Title: Bos taurus EPS15L1 (Epidermal growth factor receptor pathway substrate 15 like 1) [A0A3Q1MMI6]

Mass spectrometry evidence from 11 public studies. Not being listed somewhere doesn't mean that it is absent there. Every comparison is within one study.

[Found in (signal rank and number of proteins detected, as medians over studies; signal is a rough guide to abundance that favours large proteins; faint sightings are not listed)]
- arcuate nucleus [no. 270 of 4300 (1 study)]
- 4-6 cell embryo [no. 350 of 1600 (1 study)]
- testis [no. 770 of 4400 (1 study)]
- kidney [no. 1000 of 5200 (1 study)]
- MDBK cells [no. 1200 of 3100 (1 study)]
- MDBK cells (Bos taurus with Caprine alphaherpesvirus 1) [no. 1200 of 3100 (1 study)]
- 8-12 cell embryo [no. 940 of 1600 (1 study)]
- embryo [no. 1000 of 1700 (1 study)]
- blastocyst [no. 1200 of 2200 (2 studies, 810 to 1600)]
- anterior pituitary [no. 1900 of 3800 (1 study)]
- rumen epithelium [no. 1700 of 3000 (1 study)]
- granulosa cells [no. 2200 of 4100 (1 study)]

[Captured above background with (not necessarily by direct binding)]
- immunoprecipitates from bovine testis | anti-alpha4s pull-down vs OX8 control antibody pull-down | 8.3-fold (n=4)